## Danio rerio lars1b (Leucyl-tRNA synthetase)

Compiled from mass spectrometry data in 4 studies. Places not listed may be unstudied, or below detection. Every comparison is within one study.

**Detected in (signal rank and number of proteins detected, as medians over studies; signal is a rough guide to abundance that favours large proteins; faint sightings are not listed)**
- sperm [#410 of 4700 (1 study)]
- larva [#1500 of 6000 (1 study)]
- embryo [#870 of 1500 (1 study)]
- eye [#1700 of 2700 (1 study)]